Title: Plasmodium falciparum vesicle transport v-SNARE protein, putative (PF3D7_0314100) [PF3D7_0314100.1-p1]

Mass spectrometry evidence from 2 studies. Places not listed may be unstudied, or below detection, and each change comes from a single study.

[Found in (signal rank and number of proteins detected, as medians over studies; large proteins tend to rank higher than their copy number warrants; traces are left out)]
  cultured cells (Plasmodium falciparum with Homo sapiens) [no. 740 of 2500 (1 study)]

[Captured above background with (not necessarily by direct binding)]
  rapalog vs no rapalog (C-terminal miniTurbo) [streptavidin pull-downs from asynchronous blood-stage Plasmodium falciparum parasites with endogenously tagged AP1 mu subunit and C-terminally fused miniTurbo]: 3.3× (n=2)
  rapalog vs no rapalog (N-terminal miniTurbo) [streptavidin pull-downs from asynchronous blood-stage Plasmodium falciparum parasites with endogenously tagged AP1 mu subunit and N-terminally fused miniTurbo]: 4.3× (n=2)